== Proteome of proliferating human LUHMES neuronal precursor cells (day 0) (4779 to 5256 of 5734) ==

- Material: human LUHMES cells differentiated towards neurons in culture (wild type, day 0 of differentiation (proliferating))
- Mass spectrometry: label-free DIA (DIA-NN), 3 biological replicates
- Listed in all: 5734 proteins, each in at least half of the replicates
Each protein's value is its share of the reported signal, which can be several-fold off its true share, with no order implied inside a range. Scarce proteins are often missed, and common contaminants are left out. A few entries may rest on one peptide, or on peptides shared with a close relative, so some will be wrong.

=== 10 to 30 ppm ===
- COX11
- DENND11
- DIAPH2
- FAM114A2
- JMJD7
- KIF3B
- MADD
- MANBAL
- MAU2
- NSL1
- PARD6G
- PER1
- PIR
- SELENOS
- SIRT3
- SLC2A10
- SLC5A3
- TBC1D23
- TCP11L1
- TRIM65
- UGT8
- VPS8
- WARS2
- WWP2
- ZFAND5
- ZNF768

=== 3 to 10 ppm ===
- ABHD17B
- ABL2
- ACD
- ACSS2
- ACSS3
- ACTN2
- AEBP2
- AGA
- AKAP9
- AKT3
- ALG10
- ALG12
- ALG9
- AMMECR1L
- AMZ2
- ANGEL2
- ANKRD10
- ANKS1A
- AP3M2
- AP4B1
- APAF1
- APLP2
- APTX
- ARHGAP10
- ARHGEF10L
- ARMH3
- ARPIN
- ASAP1
- ASXL2
- ATAD5
- ATG101
- ATG2B
- ATG4C
- ATP11C
- ATP2C1
- ATP6V0C
- ATP8A1
- ATR
- BAG4
- BAP1
- BCHE
- BRSK2
- C19orf47
- C19orf53
- C1orf174
- C9orf72
- CACUL1
- CBL
- CBLL1
- CC2D1A
- CCDC85C
- CCDC88A
- CCNY
- CDC45
- CDC7
- CDK13
- CENPC
- CENPK
- CENPO
- CENPU
- CEP44
- CEP76
- CHAC2
- CHN1
- CHSY1
- CIZ1
- CLASRP
- CLIP1
- CNN2
- CNOT4
- CNOT6
- CNTN1
- COG3
- COL4A2
- COMMD6
- COX10
- COX18
- COX19
- CRCP
- CREG1
- CRELD2
- CRY2
- CRYZL1
- CSNK1G2
- CTIF
- CTSL
- CTTNBP2NL
- CUX1
- DAGLB
- DAPK1
- DBT
- DCAF11
- DCP2
- DDHD2
- DDX11
- DENND10
- DENND6A
- DEPDC7
- DESI1
- DHX35
- DIAPH3
- DIS3L
- DMAC2
- DNAAF2
- DNAJC21
- DOCK1
- DOLK
- DPAGT1
- DPH3
- DPH7
- DVL1
- DYRK1B
- EBF1
- EDRF1
- EGFL7
- EIF1B
- ELL
- EML1
- ENPP1
- EP300
- EPAS1
- EPHB4
- ERCC4
- ERCC5
- ERF
- ERMP1
- ESPNL
- ESS2
- F8A1
- FAM107B
- FAM118A
- FAM120B
- FAM171A1
- FAM204A
- FAM32A
- FBXL15
- FBXO17
- FBXO28
- FBXO38
- FBXO45
- FBXW11
- FBXW9
- FHIP2A
- FIGN
- FKBP14
- FUT11
- GAB1
- GALK2
- GALNS
- GAN
- GATAD1
- GCC1
- GCC2
- GDAP2
- GDE1
- GEMIN8
- GFRA1
- GGA3
- GJA1
- GMEB1
- GOLGA4
- GPAM
- GPATCH1
- GPN3
- GRN
- GSTZ1
- GTF2H1
- GUSB
- HACL1
- HDAC6
- HEATR5B
- HECW2
- HIF1AN
- HIGD1A
- HINT3
- HMCES
- HPCAL1
- HPS5
- HPS6
- HS1BP3
- HSD11B2
- HSD17B8
- HSPBAP1
- HSPG2
- HUS1
- HYCC1
- IFNGR1
- IKBKB
- INPP4A
- INPP5K
- ITM2C
- JAG2
- JMY
- JPH1
- KANSL1
- KANSL3
- KBTBD2
- KHDC4
- KIAA0319L
- KIAA1143
- KIFAP3
- KLC4
- KLHL42
- KPNA5
- KPTN
- LARP1B
- LCMT2
- LENG1
- LPGAT1
- LPP
- LRCH3
- MAP3K7
- MARK1
- MBOAT7
- MCL1
- MCM10
- MCRIP2
- MED19
- MED29
- MED9
- METTL15
- METTL21A
- METTL26
- MGAT1
- MGAT2
- MICALL1
- MID1IP1
- MIDEAS
- MIEF1
- MIER1
- MIS12
- MIS18A
- MMACHC
- MMS22L
- MOB3A
- MRM1
- MRPL33
- MRPL52
- MRS2
- MSL1
- MSRA
- MT-CO3
- MTF2
- MTHFS
- MUSTN1
- MYO10
- MYO5A
- NAGA
- NAGLU
- NANP
- NCAPH2
- NCOR2
- NDOR1
- NDUFAF5
- NEK6
- NFKBIB
- NFRKB
- NFXL1
- NFYA
- NME6
- NOCT
- NOTCH1
- NPRL3
- NR3C1
- NT5C3A
- NUCB2
- OCRL
- OIP5
- OPA3
- OR1M1
- OS9
- OTX1
- PALS1
- PANK1
- PANX1
- PCIF1
- PCNT
- PCSK9
- PDCD7
- PDE3B
- PDSS2
- PEX3
- PHKA1
- PHKB
- PI4K2B
- PIAS2
- PIP4P1
- PIP5K1A
- PISD
- PKIG
- PKP4
- PLD6
- PLEKHA1
- PLGRKT
- PLXNA1
- PLXNA4
- PMF1
- PMS2
- PNPLA6
- POFUT2
- POMK
- PPFIA1
- PPOX
- PPP1R11
- PRCC
- PRKAB1
- PRKAR1B
- PRMT7
- PROSER1
- PTGR2
- PTPN13
- PTPRG
- PTTG1/PTTG2
- PWWP2A
- PXN
- R3HCC1
- RAB12
- RAB28
- RAB2B
- RAD17
- RAD51
- RAD54L2
- RAI1
- RALGPS2
- RAPGEF6
- RBM38
- RCBTB1
- RCHY1
- RFK
- RICTOR
- RIPOR1
- RMC1
- RMI1
- RMI2
- RNF14
- RNF34
- RSAD1
- RTN4IP1
- RTTN
- RYBP
- S100A1
- SAP130
- SCPEP1
- SCRN3
- SDE2
- SDHAF2
- SDHAF3
- SEC14L1
- SERPINB1
- SESTD1
- SGF29
- SIRT6
- SKA2
- SLC12A9
- SLC16A7
- SLC25A33
- SLC25A40
- SLC35E1
- SLC6A15
- SLC7A2
- SLMAP
- SMG7
- SNX15
- SNX24
- SPATS2L
- SRR
- SRSF12
- SS18
- SSBP2
- STOM
- STX10
- SUPT3H
- SYP
- TAF10
- TAF13
- TAF4
- TAF5
- TAF8
- TANGO6
- TBC1D16
- TBCEL
- TCF20
- TCF7L2
- TCTN3
- TECPR1
- TEDC1
- THAP4
- TIMM29
- TIMMDC1
- TK1
- TKTL2
- TLN2
- TMED3
- TMEM132A
- TMEM223
- TMEM237
- TMEM245
- TMEM259
- TNS3
- TOR2A
- TOR3A
- TRAF4
- TRIP10
- TRMT10A
- TSC1
- TSC22D1
- TSC22D2
- TSPAN9
- TTC21B
- TTC33
- TTF1
- TUBE1
- TUSC2
- TUT7
- TXNDC16
- TXNL4B
- TXNRD2
- TYSND1
- UBAP1
- UBE2H
- UBE3D
- UBR1
- UBR2
- UBR3
- UNC93B1
- URGCP
- USP34
- USP9Y
- UXS1
- VANGL2
- VMA12
- VPS13C
- VPS37B
- VTI1A
- WDR35
- WDR89
- WDSUB1
- WFS1
- WIPI1
- WIPI2
- XYLB
- ZBTB21
- ZC2HC1A
- ZEB1
- ZFP30
- ZFX
- ZIC1
- ZNF281
- ZNF362
- ZNF574
- ZNHIT6
- ZYG11B